== HVO_1550 (thioesterase domain protein), Haloferax volcanii ==

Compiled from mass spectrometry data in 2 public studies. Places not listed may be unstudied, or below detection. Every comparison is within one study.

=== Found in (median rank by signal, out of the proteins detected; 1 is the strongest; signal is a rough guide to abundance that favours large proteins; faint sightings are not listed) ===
• cultured cells — rank 850 of 2000 (1 study)

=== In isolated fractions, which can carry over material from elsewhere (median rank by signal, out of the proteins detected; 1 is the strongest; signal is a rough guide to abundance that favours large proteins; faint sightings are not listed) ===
• cultured cells, soluble fraction — rank 380 of 2200 (1 study)
• cultured cells, membranes — rank 520 of 2200 (1 study)